Aminotransferase class I/classII large domain-containing protein (CELE_T04F3.1), Caenorhabditis elegans

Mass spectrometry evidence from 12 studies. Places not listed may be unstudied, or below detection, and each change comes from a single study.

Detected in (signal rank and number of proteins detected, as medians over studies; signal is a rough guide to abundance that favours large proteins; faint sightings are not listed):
  young adult: rank 1800 of 5200 (2 studies, 1200 to 2400)
  whole organism: rank 1900 of 4500 (5 studies, 850 to 3600)
  whole animal: rank 2100 of 5000 (3 studies, 1700 to 2500)
  whole body: rank 2600 of 5000 (2 studies, 1900 to 3300)

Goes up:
  daf-2(e1370) vs wild type, both at day 15 of adulthood [whole adult C. elegans worms]: 1.7-fold (n=4)

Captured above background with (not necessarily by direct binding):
  UFD-3 TurboID pull-down vs no TurboID control [streptavidin pull-downs from Caenorhabditis elegans worms]: 12-fold (n=3)